**TNFRSF21 – Uncharacterized protein, Gallus gallus**

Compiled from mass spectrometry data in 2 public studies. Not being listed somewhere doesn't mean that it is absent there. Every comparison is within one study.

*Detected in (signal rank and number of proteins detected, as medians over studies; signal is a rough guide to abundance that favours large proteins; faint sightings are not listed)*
- brain  #1600 of 6300 (1 study)
- chondrogenic micromass culture  #1800 of 5900 (1 study)

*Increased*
- chondrogenic micromass cultures from chicken embryonic limb bud chondroprogenitor cells | day 15 vs day 1 of chondrogenic culture | 20× (n=3)
- chondrogenic micromass cultures from chicken embryonic limb bud chondroprogenitor cells | day 6 vs day 1 of chondrogenic culture | 5× (n=3)